== Sync (Syncoilin, intermediate filament protein) in Rattus norvegicus ==

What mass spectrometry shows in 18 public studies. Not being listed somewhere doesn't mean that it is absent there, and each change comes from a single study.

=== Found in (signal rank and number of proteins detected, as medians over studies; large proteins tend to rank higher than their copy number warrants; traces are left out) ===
- atrial cardiomyocytes: rank 1200 of 4400 (1 study)
- heart: rank 1400 of 4400 (7 studies, 900 to 2600)
- left atrium: rank 1600 of 5600 (1 study)
- cardiomyocytes: rank 1500 of 4700 (2 studies)
- right atrium: rank 1700 of 5700 (1 study)
- heart left ventricle: rank 1400 of 3300 (4 studies, 1000 to 1900)
- left ventricle: rank 1900 of 5400 (1 study)
- right ventricle: rank 2100 of 5300 (1 study)

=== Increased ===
- 1 day of differentiation vs undifferentiated myoblasts [membrane-enriched fraction of rat L6 myoblast cell line differentiated into myotubes]: 1.5x (n=3)
- 3 days of differentiation vs undifferentiated myoblasts [membrane-enriched fraction of rat L6 myoblast cell line differentiated into myotubes]: 1.5x (n=3)
- 7-day myotubes vs undifferentiated myoblasts [membrane-enriched fraction of rat L6 myoblast cell line differentiated into myotubes]: 1.6x (n=3)

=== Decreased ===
- Tbx18 transduction vs GFP transduction [neonatal rat ventricular myocytes in culture]: 1.3x (n=5)

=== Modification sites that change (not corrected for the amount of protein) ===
- S466 phosphorylation (D3ZM91): hyperosmotic stress vs untreated [differentiated rat L6 myotubes]: 2.8x higher (n=3)